# arpc1b (Actin-related protein 2/3 complex subunit), Danio rerio [Q7T372]

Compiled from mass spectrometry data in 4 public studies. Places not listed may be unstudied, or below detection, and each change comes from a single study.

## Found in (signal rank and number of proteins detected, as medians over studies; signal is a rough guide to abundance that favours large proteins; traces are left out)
- PAC2 cells | no. 590 of 6400 (1 study)
- atrium | no. 1900 of 5300 (1 study)
- larval trunk | no. 2300 of 5700 (1 study)
- ventricle | no. 2200 of 5000 (1 study)
- sperm | no. 2700 of 4700 (1 study)